Title: Zymomonas mobilis ZMO1284 Gluconate 2-dehydrogenase (Acceptor)

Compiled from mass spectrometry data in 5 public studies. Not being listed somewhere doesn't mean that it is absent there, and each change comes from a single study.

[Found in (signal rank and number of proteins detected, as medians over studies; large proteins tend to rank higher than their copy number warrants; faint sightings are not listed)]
* cultured cells	no. 930 of 1600 (4 studies, 810 to 1000)

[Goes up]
* cellobiose-adapted growth vs glucose growth — cell pellets of Zymomonas mobilis ZM4 expressing Caulobacter crescentus glycosyl hydrolase GH3 — 1.6× (n=3)
* aerobic vs anaerobic growth, rich medium, growth phase — Zymomonas mobilis ZM4 cells grown in rich medium with glucose — 1.6× (n=3)
* 6 h vs first sample during ammonium-limited shift to N2 fixation — anaerobic minimal-medium cultures of Zymomonas mobilis ZM4 grown on glucose — 2.1× (n=3)

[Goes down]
* 25% hydrolysate vs minimal medium — Zymomonas mobilis ZM4 cultures grown anaerobically — 2× (n=3)
* 50% hydrolysate vs minimal medium — Zymomonas mobilis ZM4 cultures grown anaerobically — 2.2× (n=3)
* 100% hydrolysate vs minimal medium — Zymomonas mobilis ZM4 cultures grown anaerobically — 2× (n=3)